== Caenorhabditis elegans Homologous to Drosophila SQD (Squid) protein (sqd-1) ==

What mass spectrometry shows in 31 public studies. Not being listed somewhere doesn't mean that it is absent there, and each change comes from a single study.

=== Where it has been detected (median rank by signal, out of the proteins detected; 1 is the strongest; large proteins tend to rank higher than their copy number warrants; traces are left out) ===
larva; rank 170 of 3300 (1 study)
whole body; rank 320 of 4900 (6 studies, 170 to 690)
whole organism; rank 310 of 4100 (6 studies, 260 to 1400)
adult worm; rank 270 of 2100 (1 study)
whole animal; rank 440 of 4700 (4 studies, 270 to 650)
dauer larva; rank 400 of 3100 (1 study)
L4 larva; rank 330 of 1700 (1 study)
gonad; rank 420 of 2500 (1 study)
embryo; rank 390 of 1900 (1 study)
young adult; rank 530 of 3000 (4 studies, 170 to 710)
germline; rank 280 of 720 (1 study)
intestine; rank 680 of 2100 (1 study)
whole worm; rank 600 of 1400 (1 study)

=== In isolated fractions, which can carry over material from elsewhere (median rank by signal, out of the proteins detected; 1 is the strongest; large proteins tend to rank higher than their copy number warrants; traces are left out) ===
whole animal, polysomes; rank 260 of 2900 (1 study)
larva, soluble fraction; rank 200 of 790 (1 study)
whole animal, insoluble fraction; rank 660 of 3900 (1 study)
whole-animal lysate, soluble fraction; rank 700 of 4000 (1 study)

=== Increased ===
L3 larvae (exiting dauer) vs dauer larvae, in whole daf-2(e1370) mutant Caenorhabditis elegans larvae: 3.4x (n=3)

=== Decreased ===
adult day 10 vs adult day 1, in single whole adult Caenorhabditis elegans worms: 2x (n=10)
adult day 5 vs adult day 1, in single whole adult Caenorhabditis elegans worms: 2.4x (n=11)
day 6 vs day 0, wild type, in insoluble protein aggregates from Caenorhabditis elegans: 2.1x (n=3)
day 15 vs day 1 of adulthood, wild type, in whole adult C. elegans worms: 1.8x (n=4)
adult day 12 vs adult day 2, both control RNAi, in whole adult Caenorhabditis elegans worms fed E. coli HT115: 1.9x (n=5)
metformin (100 mM) vs untreated, in wild-type worms, in whole wild-type Caenorhabditis elegans worms grown on E. coli: 1.5x (n=3)

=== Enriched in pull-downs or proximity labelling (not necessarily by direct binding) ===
anti-Lys48-linked polyubiquitin IP vs anti-FLAG control IP, in immunoprecipitates from wild-type Caenorhabditis elegans at day 5 of adulthood: quantified only in K48 polyUb IP (n=3)
gfp::lin-41 mRNA pulldown vs no-target control, in RNA pull-downs from UV-crosslinked young adult Caenorhabditis elegans lysates: 3x (n=3)
gld-1::gfp mRNA pulldown vs no-target control, in RNA pull-downs from UV-crosslinked young adult Caenorhabditis elegans lysates: 5.7x (n=3)
UV-crosslinked vs non-crosslinked oligo(dT) capture, wild type, in oligo(dT) pull-downs from young adult wild-type Caenorhabditis elegans worms: 13x (n=2)

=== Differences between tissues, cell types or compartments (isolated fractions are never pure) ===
gonad vs intestine, single-worm tissue, in Caenorhabditis elegans: 1.6x higher (n=6)